== Chlorocebus sabaeus Serine/arginine repetitive matrix 2 (SRRM2) ==

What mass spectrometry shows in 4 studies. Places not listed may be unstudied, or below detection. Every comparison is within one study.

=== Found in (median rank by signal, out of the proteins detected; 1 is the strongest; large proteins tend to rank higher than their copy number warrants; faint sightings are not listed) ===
* Vero E6 cells | no. 590 of 5100 (2 studies, 560 to 610)
* COS-7 cells | no. 750 of 7900 (1 study)
* Vero E6 cells (Chlorocebus sabaeus with Severe acute respiratory syndrome coronavirus 2) | no. 670 of 4400 (3 studies, 560 to 720)